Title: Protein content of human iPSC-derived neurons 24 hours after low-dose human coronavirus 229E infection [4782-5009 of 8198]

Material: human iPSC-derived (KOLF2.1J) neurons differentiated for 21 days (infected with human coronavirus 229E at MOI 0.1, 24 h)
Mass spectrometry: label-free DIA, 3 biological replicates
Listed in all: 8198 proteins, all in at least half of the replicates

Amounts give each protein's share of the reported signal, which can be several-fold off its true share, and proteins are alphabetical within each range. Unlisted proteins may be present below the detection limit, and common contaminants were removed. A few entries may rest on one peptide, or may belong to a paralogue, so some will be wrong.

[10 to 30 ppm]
gene	accession	protein
AADAT	Q8N5Z0	Kynurenine/alpha-aminoadipate aminotransferase, mitochondrial
ADARB1	P78563	Double-stranded RNA-specific editase 1
AKAP17A	Q02040	A-kinase anchor protein 17A
ANAPC5	Q9UJX4	Anaphase-promoting complex subunit 5
ANK1	P16157	Ankyrin-1
AVEN	Q9NQS1	Cell death regulator Aven
BLM	P54132	RecQ-like DNA helicase BLM
BLTP3B	A0JNW5	Bridge-like lipid transfer protein family member 3B
C6orf136	Q5SQH8	Uncharacterized protein C6orf136
CCNK	O75909	Cyclin-K
CHKA	P35790	Choline kinase alpha
CHL1	O00533	Neural cell adhesion molecule L1-like protein
CNOT6	Q9ULM6	CCR4-NOT transcription complex subunit 6
COX15	Q7KZN9	Heme A synthase COX15
COX18	Q8N8Q8	Cytochrome c oxidase assembly protein COX18, mitochondrial
CPNE5/CPNE8	Q9HCH3	Copine-5
DFFA	O00273	DNA fragmentation factor subunit alpha
DMWD	Q09019	Dystrophia myotonica WD repeat-containing protein
DTD2	Q96FN9	D-aminoacyl-tRNA deacylase 2
ETFRF1	Q6IPR1	Electron transfer flavoprotein regulatory factor 1
EXOC6	Q8TAG9	Exocyst complex component 6
F8A1	P23610	40-kDa huntingtin-associated protein
FGD1	P98174	FYVE, RhoGEF and PH domain-containing protein 1
FUT11	Q495W5	GDP-fucose protein O-fucosyltransferase 4
FZD3	Q9NPG1	Frizzled-3
GAB2	Q9UQC2	GRB2-associated-binding protein 2
GABRG2	P18507	Gamma-aminobutyric acid receptor subunit gamma-2
GDPD5	Q8WTR4	Glycerophosphodiester phosphodiesterase domain-containing protein 5
GPX7	Q96SL4	Glutathione peroxidase 7
GRK6	P43250	G protein-coupled receptor kinase 6
INPP4B	O15327	Inositol polyphosphate 4-phosphatase type II
IVNS1ABP	Q9Y6Y0	Influenza virus NS1A-binding protein
KEAP1	Q14145	Kelch-like ECH-associated protein 1
KHDRBS2	Q5VWX1	KH domain-containing, RNA-binding, signal transduction-associated protein 2
KTI12	Q96EK9	Protein KTI12 homolog
LDLR	P01130	Low-density lipoprotein receptor
MAN1B1	Q9UKM7	Endoplasmic reticulum mannosyl-oligosaccharide 1,2-alpha-mannosidase
MBOAT2	Q6ZWT7	Membrane-bound glycerophospholipid O-acyltransferase 2
MDC1	Q14676	Mediator of DNA damage checkpoint protein 1
MED1	Q15648	Mediator of RNA polymerase II transcription subunit 1
MED16	Q9Y2X0	Mediator of RNA polymerase II transcription subunit 16
MPV17L2	Q567V2	Mpv17-like protein 2
MRPL33	O75394	Large ribosomal subunit protein bL33m
MYO9A	B2RTY4	Unconventional myosin-IXa
NAA16	Q6N069	N-alpha-acetyltransferase 16, NatA auxiliary subunit
NCBP2AS2	Q69YL0	Protein NCBP2AS2
NRF1	Q16656	Nuclear respiratory factor 1
NSG2	Q9Y328	Neuronal vesicle trafficking-associated protein 2
NTRK1	P04629	High affinity nerve growth factor receptor
NYAP1	Q6ZVC0	Neuronal tyrosine-phosphorylated phosphoinositide-3-kinase adapter 1
PARG	Q86W56	Poly(ADP-ribose) glycohydrolase
PARVA/PARVB	Q9NVD7	Alpha-parvin
PCTP	Q9UKL6	Phosphatidylcholine transfer protein
PEDS1	A5PLL7	Plasmanylethanolamine desaturase 1
PEX16	Q9Y5Y5	Peroxisomal membrane protein PEX16
PHRF1	Q9P1Y6	PHD and RING finger domain-containing protein 1
POGLUT2	Q6UW63	Protein O-glucosyltransferase 2
POLR1G	O15446	DNA-directed RNA polymerase I subunit RPA34
PORCN	Q9H237	Protein-serine O-palmitoleoyltransferase porcupine
PREX1	Q8TCU6	Phosphatidylinositol 3,4,5-trisphosphate-dependent Rac exchanger 1 protein
PRPF40B	Q6NWY9	Pre-mRNA-processing factor 40 homolog B
PRUNE2	Q8WUY3	Protein prune homolog 2
PTPRJ	Q12913	Receptor-type tyrosine-protein phosphatase eta
PTPRN2	Q92932	Receptor-type tyrosine-protein phosphatase N2
PURG	Q9UJV8	Purine-rich element-binding protein gamma
QRSL1	Q9H0R6	Glutamyl-tRNA(Gln) amidotransferase subunit A, mitochondrial
RAPGEF5	Q92565	Rap guanine nucleotide exchange factor 5
RBM42	Q9BTD8	RNA-binding protein 42
RCOR3	Q9P2K3	REST corepressor 3
REEP6	Q96HR9	Receptor expression-enhancing protein 6
RNF126	Q9BV68	E3 ubiquitin-protein ligase RNF126
RPL26L1	Q9UNX3	Ribosomal protein uL24-like
SCAF1	Q9H7N4	Splicing factor, arginine/serine-rich 19
SCN1A	P35498	Sodium channel protein type 1 subunit alpha
SEPHS2	Q99611	Selenide, water dikinase 2
SFXN4	Q6P4A7	Sideroflexin-4
SGPP1	Q9BX95	Sphingosine-1-phosphate phosphatase 1
SH3PXD2A	Q5TCZ1	SH3 and PX domain-containing protein 2A
SHF	Q7M4L6	SH2 domain-containing adapter protein F
SLC25A53	Q5H9E4	Solute carrier family 25 member 53
SLC6A6	P31641	Sodium- and chloride-dependent taurine transporter
SNAP47	Q5SQN1	Synaptosomal-associated protein 47
SPPL2A	Q8TCT8	Signal peptide peptidase-like 2A
SPTBN4	Q9H254	Spectrin beta chain, non-erythrocytic 4
SRCAP	Q6ZRS2	Helicase SRCAP
TBC1D23	Q9NUY8	TBC1 domain family member 23
TCEA2	Q15560	Transcription elongation factor A protein 2
TFIP11	Q9UBB9	Tuftelin-interacting protein 11
TM2D3	Q9BRN9	TM2 domain-containing protein 3
TOP2A	P11388	DNA topoisomerase 2-alpha
TRIM26	Q12899	Tripartite motif-containing protein 26
TTBK2	Q6IQ55	Tau-tubulin kinase 2
UBE2A	P49459	Ubiquitin-conjugating enzyme E2 A
UBE3C	Q15386	Ubiquitin-protein ligase E3C
UBXN2B	Q14CS0	UBX domain-containing protein 2B
ULK1	O75385	Serine/threonine-protein kinase ULK1
USP34	Q70CQ2	Ubiquitin carboxyl-terminal hydrolase 34
USP46	P62068	Ubiquitin carboxyl-terminal hydrolase 46
UTP15	Q8TED0	U3 small nucleolar RNA-associated protein 15 homolog
UTP25	Q68CQ4	U3 small nucleolar RNA-associated protein 25 homolog
WDR3	Q9UNX4	WD repeat-containing protein 3
WDR75	Q8IWA0	WD repeat-containing protein 75
YRDC	Q86U90	Threonylcarbamoyl-AMP synthase
ZC3H14	Q6PJT7	Zinc finger CCCH domain-containing protein 14
ZMAT2	Q96NC0	Zinc finger matrin-type protein 2

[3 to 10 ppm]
symbol	protein_id	protein_name
ABLIM3	O94929	Actin-binding LIM protein 3
ACADS	P16219	Short-chain specific acyl-CoA dehydrogenase, mitochondrial
ACAP2	Q15057	Arf-GAP with coiled-coil, ANK repeat and PH domain-containing protein 2
AGO3	Q9H9G7	Protein argonaute-3
AKAP8	O43823	A-kinase anchor protein 8
ARB2A	Q8WUF8	Cotranscriptional regulator ARB2A
ARFIP1	P53367	Arfaptin-1
ARL5B	Q96KC2	ADP-ribosylation factor-like protein 5B
BRAT1	Q6PJG6	Integrator complex assembly factor BRAT1
C2CD2	Q9Y426	C2 domain-containing protein 2
CACNG2	Q9Y698	Voltage-dependent calcium channel gamma-2 subunit
CAMK1	Q14012	Calcium/calmodulin-dependent protein kinase type 1
CASP9	P55211	Caspase-9
CCDC71	Q8IV32	Coiled-coil domain-containing protein 71
CDK1	P06493	Cyclin-dependent kinase 1
CHODL	Q9H9P2	Chondrolectin
CHRNA3	P32297	Neuronal acetylcholine receptor subunit alpha-3
COMMD7	Q86VX2	COMM domain-containing protein 7
COQ3	Q9NZJ6	Ubiquinone biosynthesis O-methyltransferase, mitochondrial
CREBBP	Q92793	CREB-binding protein
CYB561	P49447	Transmembrane ascorbate-dependent reductase CYB561
CYB5A	P00167	Cytochrome b5
DCP2	Q8IU60	m7GpppN-mRNA hydrolase
DGKA	P23743	Diacylglycerol kinase alpha
DOC2B	Q14184	Double C2-like domain-containing protein beta
DPF1	Q92782	Zinc finger protein neuro-d4
EBNA1BP2	Q99848	Probable rRNA-processing protein EBP2
EDEM3	Q9BZQ6	ER degradation-enhancing alpha-mannosidase-like protein 3
ELAPOR1	Q6UXG2	Endosome/lysosome-associated apoptosis and autophagy regulator 1
EPB41L5	Q9HCM4	Band 4.1-like protein 5
EPM2A	O95278	Laforin
FAAP100	Q0VG06	Fanconi anemia core complex-associated protein 100
FAR1	Q8WVX9	Fatty acyl-CoA reductase 1
FSAF1	Q8NDD1	40S small subunit processome assembly factor 1
GAREM1	Q9H706	GRB2-associated and regulator of MAPK protein 1
GCLM	P48507	Glutamate--cysteine ligase regulatory subunit
GFRA1	P56159	GDNF family receptor alpha-1
GOSR1	O95249	Golgi SNAP receptor complex member 1
GTF2E1	P29083	General transcription factor IIE subunit 1
HDAC1	Q13547	Histone deacetylase 1
HDAC3	O15379	Histone deacetylase 3
HEATR6	Q6AI08	HEAT repeat-containing protein 6
HEBP1	Q9NRV9	Heme-binding protein 1
INTS13	Q9NVM9	Integrator complex subunit 13
IRAK1	P51617	Interleukin-1 receptor-associated kinase 1
KCNMA1	Q12791	Calcium-activated potassium channel subunit alpha-1
KIAA1191	Q96A73	Putative monooxygenase p33MONOX
LHFPL6	Q9Y693	LHFPL tetraspan subfamily member 6 protein
LYRM1	O43325	LYR motif-containing protein 1
MED18	Q9BUE0	Mediator of RNA polymerase II transcription subunit 18
METTL16	Q86W50	RNA N(6)-adenosine-methyltransferase METTL16
MGST2	Q99735	Microsomal glutathione S-transferase 2
MIPEP	Q99797	Mitochondrial intermediate peptidase
MORC3	Q14149	MORC family CW-type zinc finger protein 3
MPV17	P39210	Mitochondrial inner membrane protein Mpv17
MRPL35	Q9NZE8	Large ribosomal subunit protein bL35m
MTARC1	Q5VT66	Mitochondrial amidoxime-reducing component 1
NDUFAF5	Q5TEU4	Arginine-hydroxylase NDUFAF5, mitochondrial
NFYC	Q13952	Nuclear transcription factor Y subunit gamma
NOC4L	Q9BVI4	Nucleolar complex protein 4 homolog
NSD3	Q9BZ95	Histone-lysine N-methyltransferase NSD3
NUDT9	Q9BW91	ADP-ribose pyrophosphatase, mitochondrial
NUP35	Q8NFH5	Nucleoporin NUP35
OGFOD1	Q8N543	Prolyl 3-hydroxylase OGFOD1
ORC4	O43929	Origin recognition complex subunit 4
ORMDL3	Q8N138	ORM1-like protein 3
OSCP1	Q8WVF1	Protein OSCP1
PARL	Q9H300	Presenilin-associated rhomboid-like protein, mitochondrial
PAXBP1	Q9Y5B6	PAX3- and PAX7-binding protein 1
PCSK2	P16519	Neuroendocrine convertase 2
PDIA5	Q14554	Protein disulfide-isomerase A5
PDZD11	Q5EBL8	PDZ domain-containing protein 11
PI4KB	Q9UBF8	Phosphatidylinositol 4-kinase beta
PIH1D1	Q9NWS0	PIH1 domain-containing protein 1
PPWD1	Q96BP3	Peptidylprolyl isomerase domain and WD repeat-containing protein 1
RAB27B	O00194	Ras-related protein Rab-27B
RABEP2	Q9H5N1	Rab GTPase-binding effector protein 2
RASA3	Q14644	Ras GTPase-activating protein 3
RC3H1	Q5TC82	Roquin-1
RCAN1	P53805	Calcipressin-1
RFC2	P35250	Replication factor C subunit 2
RNF150	Q9ULK6	RING finger protein 150
RNF40	O75150	E3 ubiquitin-protein ligase BRE1B
SAMD4B	Q5PRF9	Protein Smaug homolog 2
SANBR	Q6NSI8	SANT and BTB domain regulator of class switch recombination
SARAF	Q96BY9	Store-operated calcium entry-associated regulatory factor
SDC1	P18827	Syndecan-1
SETDB1	Q15047	Histone-lysine N-methyltransferase SETDB1
SIAE	Q9HAT2	Sialate O-acetylesterase
SLC20A2/SLC20A1	Q08357	Sodium-dependent phosphate transporter 2
SLC35B2	Q8TB61	Adenosine 3'-phospho 5'-phosphosulfate transporter 1
SLC36A1	Q7Z2H8	Proton-coupled amino acid transporter 1
SLC37A3	Q8NCC5	Sugar phosphate exchanger 3
SMIM20	Q8N5G0	Small integral membrane protein 20
SNRPC	P09234	U1 small nuclear ribonucleoprotein C
STAMBPL1	Q96FJ0	AMSH-like protease
STARD7	Q9NQZ5	StAR-related lipid transfer protein 7, mitochondrial
STUM	Q69YW2	Protein stum homolog
STX17	P56962	Syntaxin-17
TBPL2/TBP	Q6SJ96	TATA box-binding protein-like 2
THOC5	Q13769	THO complex subunit 5
TK2	O00142	Thymidine kinase 2, mitochondrial
TNS1	Q9HBL0	Tensin-1
TPGS1	Q6ZTW0	Tubulin polyglutamylase complex subunit 1
TPST1	O60507	Protein-tyrosine sulfotransferase 1
TRIM27	P14373	Zinc finger protein RFP
TRMT1L	Q7Z2T5	tRNA (guanine(27)-N(2))-dimethyltransferase
TSC22D1	Q15714	TSC22 domain family protein 1
TSPY8/TSPY4/TSPY3/…	P0CW00	Testis-specific Y-encoded protein 8
TSR1	Q2NL82	Pre-rRNA-processing protein TSR1 homolog
TTPAL	Q9BTX7	Alpha-tocopherol transfer protein-like
TUBGCP4	Q9UGJ1	Gamma-tubulin complex component 4
UBL3	O95164	Ubiquitin-like protein 3
UBQLN1	Q9UMX0	Ubiquilin-1
VARS2	Q5ST30	Valine--tRNA ligase, mitochondrial
WDR12	Q9GZL7	Ribosome biogenesis protein WDR12
WDR46	O15213	WD repeat-containing protein 46
XPC	Q01831	DNA repair protein complementing XP-C cells
YES1	P07947	Tyrosine-protein kinase Yes
ZC3H7A	Q8IWR0	Zinc finger CCCH domain-containing protein 7A
ZDHHC3	Q9NYG2	Palmitoyltransferase ZDHHC3
ZMYM4	Q5VZL5	Zinc finger MYM-type protein 4
ZNF618	Q5T7W0	Zinc finger protein 618